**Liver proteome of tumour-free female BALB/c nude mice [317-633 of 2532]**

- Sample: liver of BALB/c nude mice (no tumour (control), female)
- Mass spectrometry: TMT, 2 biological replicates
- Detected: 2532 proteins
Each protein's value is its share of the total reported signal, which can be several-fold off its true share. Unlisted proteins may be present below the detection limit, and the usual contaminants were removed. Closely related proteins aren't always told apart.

317. Pbld1 [Q9DCG6] — 0.085%
318. Eppk1 [Q8R0W0] — 0.084%
319. Vdac3 [Q60931] — 0.084%
320. Pgam1 [Q9DBJ1] — 0.084%
321. Amdhd1 [Q9DBA8] — 0.083%
322. Cyp2c50 [Q91X77] — 0.083%
323. Aadac [Q99PG0] — 0.083%
324. Gpi [P06745] — 0.083%
325. Eprs1 [Q8CGC7] — 0.082%
326. H3-3a [P84244] — 0.082%
327. Hsd17b13 [Q8VCR2] — 0.082%
328. Lonp1 [Q8CGK3] — 0.082%
329. Stard10 [Q9JMD3] — 0.082%
330. Aldh1a7 [O35945] — 0.081%
331. Pccb [Q99MN9] — 0.081%
332. Cyp27a1 [Q9DBG1] — 0.081%
333. Hsd17b10 [O08756] — 0.081%
334. Sds [Q8VBT2] — 0.081%
335. Hnrnpu [Q8VEK3] — 0.081%
336. Acly [Q91V92] — 0.08%
337. Cbs [Q91WT9] — 0.08%
338. Aars1 [Q8BGQ7] — 0.08%
339. Lcp1 [Q61233] — 0.08%
340. Mug1 [P28665] — 0.08%
341. Pdia5 [Q921X9] — 0.08%
342. Cyp1a2 [P00186] — 0.079%
343. Acat2 [Q8CAY6] — 0.079%
344. Tpmt [O55060] — 0.079%
345. Uqcrb [Q9D855] — 0.078%
346. Atp5pf [P97450] — 0.077%
347. Gatd3 [Q9D172] — 0.077%
348. Atp2a2 [O55143] — 0.077%
349. Hibadh [Q99L13] — 0.076%
350. Pnp [P23492] — 0.076%
351. Ugdh [O70475] — 0.076%
352. Spr [Q64105] — 0.075%
353. Ndufa4 [Q62425] — 0.075%
354. Ndufv1 [Q91YT0] — 0.075%
355. Slc25a20 [Q9Z2Z6] — 0.074%
356. Agxt2 [Q3UEG6] — 0.074%
357. Apoe [P08226] — 0.074%
358. Cfl1 [P18760] — 0.074%
359. Amacr [O09174] — 0.074%
360. Prodh [Q9WU79] — 0.074%
361. Sult2a8 [Q8BGL3] — 0.073%
362. Cox6b1 [P56391] — 0.073%
363. Serpina1a [P07758] — 0.073%
364. Sec14l4 [Q8R0F9] — 0.072%
365. Hnrnpk [P61979] — 0.072%
366. Lrp1 [Q91ZX7] — 0.072%
367. Gclc [P97494] — 0.072%
368. Rpn2 [Q9DBG6] — 0.071%
369. Rps16 [P14131] — 0.071%
370. Eef1b [O70251] — 0.071%
371. Gsta4 [P24472] — 0.07%
372. Papss2 [O88428] — 0.07%
373. Pklr [P53657] — 0.07%
374. Trap1 [Q9CQN1] — 0.07%
375. Hspa4 [Q61316] — 0.07%
376. Grhpr [Q91Z53] — 0.07%
377. Rpl10a [P53026] — 0.07%
378. Esd [Q9R0P3] — 0.069%
379. Rpl14 [Q9CR57] — 0.069%
380. Rps10 [P63325] — 0.069%
381. Copb2 [O55029] — 0.069%
382. Rpl23 [P62830] — 0.069%
383. Hnrnpa3 [Q8BG05] — 0.069%
384. Abhd14b [Q8VCR7] — 0.069%
385. H2ac20 [Q64523] — 0.069%
386. Mmut [P16332] — 0.068%
387. Ddost [O54734] — 0.068%
388. Ddx3x [Q62167] — 0.068%
389. Crot [Q9DC50] — 0.068%
390. Ddx5 [Q61656] — 0.067%
391. Rpl17 [Q9CPR4] — 0.067%
392. Gsto1 [O09131] — 0.067%
393. Rpl13a [P19253] — 0.067%
394. Vars1 [Q9Z1Q9] — 0.066%
395. Serpina3n [Q91WP6] — 0.066%
396. Cmbl [Q8R1G2] — 0.066%
397. Akr7a2 [Q8CG76] — 0.066%
398. Gstt1 [Q64471] — 0.066%
399. Cyp2c39 [P56656] — 0.066%
400. Hoga1 [Q9DCU9] — 0.066%
401. Kmo [Q91WN4] — 0.065%
402. Me1 [P06801] — 0.065%
403. Cox5a [P12787] — 0.065%
404. Cct3 [P80318] — 0.065%
405. Psma7 [Q9Z2U0] — 0.065%
406. Rps15a [P62245] — 0.065%
407. Akr1d1 [Q8VCX1] — 0.065%
408. Mpst [Q99J99] — 0.064%
409. Dhrs1 [Q99L04] — 0.064%
410. Hmgcl [P38060] — 0.064%
411. Calm2 [P0DP27] — 0.064%
412. Nit2 [Q9JHW2] — 0.064%
413. Pls3 [Q99K51] — 0.064%
414. Rps25 [P62852] — 0.064%
415. Comt [O88587] — 0.063%
416. Prdx3 [P20108] — 0.063%
417. Arf5 [P84084] — 0.063%
418. Cyp2c70 [Q91W64] — 0.062%
419. Nipsnap1 [O55125] — 0.062%
420. Rdx [P26043] — 0.062%
421. Cct8 [P42932] — 0.062%
422. Eif5a [P63242] — 0.062%
423. Psme1 [P97371] — 0.062%
424. Itih4 [A6X935] — 0.062%
425. Tln1 [P26039] — 0.061%
426. Nat8f2 [Q8CHQ9] — 0.061%
427. Psma1 [Q9R1P4] — 0.06%
428. Vdac2 [Q60930] — 0.06%
429. Gss [P51855] — 0.06%
430. Suox [Q8R086] — 0.06%
431. Rps19 [Q9CZX8] — 0.06%
432. Rpl23a [P62751] — 0.06%
433. Chdh [Q8BJ64] — 0.059%
434. Sar1b [Q9CQC9] — 0.059%
435. Eif4g1 [Q6NZJ6] — 0.059%
436. Psmd2 [Q8VDM4] — 0.059%
437. Cyp2b10 [P12791] — 0.059%
438. Ywhaz [P63101] — 0.059%
439. Ctsd [P18242] — 0.059%
440. Rps6 [P62754] — 0.059%
441. Cct6a [P80317] — 0.059%
442. Lrrc59 [Q922Q8] — 0.059%
443. Nqo2 [Q9JI75] — 0.059%
444. Txn [P10639] — 0.058%
445. Dstn [Q9R0P5] — 0.058%
446. Oplah [Q8K010] — 0.058%
447. Cct2 [P80314] — 0.058%
448. Rab1a [P62821] — 0.058%
449. Cp [Q61147] — 0.058%
450. Stt3a [P46978] — 0.058%
451. Iigp1 [Q9QZ85] — 0.058%
452. Pdhb [Q9D051] — 0.058%
453. Cisd1 [Q91WS0] — 0.058%
454. Sqor [Q9R112] — 0.057%
455. Psmc2 [P46471] — 0.057%
456. Mpc2 [Q9D023] — 0.057%
457. Pcbp1 [P60335] — 0.057%
458. Tcp1 [P11983] — 0.057%
459. Npm1 [Q61937] — 0.057%
460. Pcbd1 [P61458] — 0.057%
461. Eci2 [Q9WUR2] — 0.056%
462. Ldhd [Q7TNG8] — 0.056%
463. Ap1b1 [O35643] — 0.056%
464. Hibch [Q8QZS1] — 0.056%
465. Mtco2 [P00405] — 0.056%
466. Cyp17a1 [P27786] — 0.056%
467. Cyp2c40 [P56657] — 0.056%
468. Rplp2 [P99027] — 0.056%
469. Rpl24 [Q8BP67] — 0.055%
470. Vim [P20152] — 0.055%
471. Cct7 [P80313] — 0.055%
472. Dlst [Q9D2G2] — 0.055%
473. Rnh1 [Q91VI7] — 0.055%
474. Cyp2j5 [O54749] — 0.054%
475. Rpl9 [P51410] — 0.054%
476. Eef1d [P57776] — 0.054%
477. Bckdhb [Q6P3A8] — 0.054%
478. Actc1 [P68033] — 0.054%
479. Cryz [P47199] — 0.054%
480. Gm4952 [Q5FW57] — 0.054%
481. Tecr [Q9CY27] — 0.054%
482. Calu [O35887] — 0.054%
483. Kynu [Q9CXF0] — 0.054%
484. Rpl10 [Q6ZWV3] — 0.053%
485. Pon1 [P52430] — 0.053%
486. Abcb11 [Q9QY30] — 0.053%
487. Akr1c13 [Q8VC28] — 0.053%
488. Rps13 [P62301] — 0.053%
489. Bcap31 [Q61335] — 0.053%
490. Phyh [O35386] — 0.053%
491. Gstt3 [Q99L20] — 0.053%
492. Cct4 [P80315] — 0.053%
493. Ugt3a2 [Q8JZZ0] — 0.052%
494. Erp44 [Q9D1Q6] — 0.052%
495. Ttpa [Q8BWP5] — 0.052%
496. Ctsb [P10605] — 0.052%
497. Khk [P97328] — 0.052%
498. Mccc2 [Q3ULD5] — 0.051%
499. Ap2m1 [P84091] — 0.051%
500. Gstm6 [O35660] — 0.051%
501. Aspdh [Q9DCQ2] — 0.051%
502. Coasy [Q9DBL7] — 0.051%
503. Ech1 [O35459] — 0.051%
504. Uqcrfs1 [Q9CR68] — 0.051%
505. H1-0 [P10922] — 0.051%
506. Rpl26 [P61255] — 0.051%
507. Qprt [Q91X91] — 0.05%
508. Ap2a2 [P17427] — 0.05%
509. Rpl28 [P41105] — 0.05%
510. Sec31a [Q3UPL0] — 0.05%
511. Pcyt2 [Q922E4] — 0.05%
512. Tubb4b [P68372] — 0.05%
513. Ndufa10 [Q99LC3] — 0.05%
514. Gne [Q91WG8] — 0.05%
515. Rpl15 [Q9CZM2] — 0.05%
516. Ehd3 [Q9QXY6] — 0.05%
517. Pter [Q60866] — 0.05%
518. Mvp [Q9EQK5] — 0.05%
519. Gsta2 [P10648] — 0.049%
520. Gys2 [Q8VCB3] — 0.049%
521. Slc25a22 [Q9D6M3] — 0.049%
522. Psap [Q61207] — 0.049%
523. Hsd17b2 [P51658] — 0.049%
524. Lgals9 [O08573] — 0.049%
525. Txndc5 [Q91W90] — 0.049%
526. Rpl8 [P62918] — 0.049%
527. Rpl18a [P62717] — 0.049%
528. Tpm3 [P21107] — 0.049%
529. Stip1 [Q60864] — 0.049%
530. Slc25a1 [Q8JZU2] — 0.049%
531. Asgr1 [P34927] — 0.048%
532. H6pd [Q8CFX1] — 0.048%
533. Xdh [Q00519] — 0.048%
534. Ces2e [Q8BK48] — 0.048%
535. Baat [Q91X34] — 0.048%
536. Bhmt2 [Q91WS4] — 0.048%
537. Ahcyl1 [Q80SW1] — 0.048%
538. Apcs [P12246] — 0.048%
539. Rps17 [P63276] — 0.047%
540. Slc25a10 [Q9QZD8] — 0.047%
541. Acad10 [Q8K370] — 0.047%
542. Plg [P20918] — 0.047%
543. Acsm5 [Q8BGA8] — 0.047%
544. Apob [E9Q414] — 0.047%
545. Sult1e1 [P49891] — 0.047%
546. Kng1 [O08677] — 0.046%
547. Rpl27 [P61358] — 0.046%
548. Hnrnpm [Q9D0E1] — 0.046%
549. Nudt7 [Q99P30] — 0.046%
550. Letm1 [Q9Z2I0] — 0.046%
551. Rps24 [P62849] — 0.046%
552. Rpl18 [P35980] — 0.046%
553. Aldoa [P05064] — 0.046%
554. Entpd5 [Q9WUZ9] — 0.046%
555. Gldc [Q91W43] — 0.046%
556. Man2a1 [P27046] — 0.046%
557. Mccc1 [Q99MR8] — 0.046%
558. Msra [Q9D6Y7] — 0.045%
559. Agmat [A2AS89] — 0.045%
560. Rpl12 [P35979] — 0.045%
561. Arcn1 [Q5XJY5] — 0.045%
562. Ywhag [P61982] — 0.045%
563. Vcl [Q64727] — 0.045%
564. Cndp2 [Q9D1A2] — 0.045%
565. Ttc36 [Q8VBW8] — 0.045%
566. Hagh [Q99KB8] — 0.045%
567. Rpl35a [O55142] — 0.045%
568. Pa2g4 [P50580] — 0.045%
569. Uso1 [Q9Z1Z0] — 0.045%
570. Cct5 [P80316] — 0.045%
571. Ndufs2 [Q91WD5] — 0.045%
572. Acy1 [Q99JW2] — 0.044%
573. C4b [P01029] — 0.044%
574. Sec23a [Q01405] — 0.044%
575. Rpl13 [P47963] — 0.044%
576. Cyp3a25 [O09158] — 0.044%
577. Psmc1 [P62192] — 0.043%
578. Pdha1 [P35486] — 0.043%
579. Psma4 [Q9R1P0] — 0.043%
580. Adh4 [Q9QYY9] — 0.043%
581. Ptges3 [Q9R0Q7] — 0.043%
582. Acad9 [Q8JZN5] — 0.043%
583. Rps7 [P62082] — 0.043%
584. Dhdh [Q9DBB8] — 0.043%
585. Pm20d1 [Q8C165] — 0.043%
586. Dpp3 [Q99KK7] — 0.042%
587. Actr2 [P61161] — 0.042%
588. Gc [P21614] — 0.042%
589. Ca2 [P00920] — 0.042%
590. Grpel1 [Q99LP6] — 0.042%
591. Sec61a1 [P61620] — 0.042%
592. Macroh2a1 [Q9QZQ8] — 0.042%
593. Myo1b [P46735] — 0.042%
594. Nampt [Q99KQ4] — 0.042%
595. Dnajc3 [Q91YW3] — 0.042%
596. Nadk2 [Q8C5H8] — 0.041%
597. Rps12 [P63323] — 0.041%
598. Cyp2c37 [P56654] — 0.041%
599. Sptbn1 [Q62261] — 0.041%
600. Cox6c [Q9CPQ1] — 0.041%
601. Psma3 [O70435] — 0.041%
602. Dcxr [Q91X52] — 0.041%
603. Ran [P62827] — 0.041%
604. Psmd3 [P14685] — 0.041%
605. Tat [Q8QZR1] — 0.041%
606. Serpina1b [P22599] — 0.041%
607. Tuba4a [P68368] — 0.04%
608. Ctnnb1 [Q02248] — 0.04%
609. Nucb1 [Q02819] — 0.04%
610. Myl6 [Q60605] — 0.04%
611. Pkm [P52480] — 0.04%
612. Ndufs3 [Q9DCT2] — 0.04%
613. Tagln2 [Q9WVA4] — 0.04%
614. Copb1 [Q9JIF7] — 0.039%
615. Dync1h1 [Q9JHU4] — 0.039%
616. Mlycd [Q99J39] — 0.039%
617. Gckr [Q91X44] — 0.039%
618. Psmb3 [Q9R1P1] — 0.039%
619. Xylb [Q3TNA1] — 0.039%
620. Copg1 [Q9QZE5] — 0.039%
621. Lypla1 [P97823] — 0.039%
622. Cpox [P36552] — 0.039%
623. H2ax [P27661] — 0.038%
624. Ndufa13 [Q9ERS2] — 0.038%
625. Actr3 [Q99JY9] — 0.038%
626. Acaa1a [Q921H8] — 0.038%
627. Selenbp2 [Q63836] — 0.038%
628. Ndufb10 [Q9DCS9] — 0.038%
629. Arpc2 [Q9CVB6] — 0.038%
630. Decr2 [Q9WV68] — 0.038%
631. Tomm70 [Q9CZW5] — 0.038%
632. Psmc4 [P54775] — 0.038%
633. As3mt [Q91WU5] — 0.038%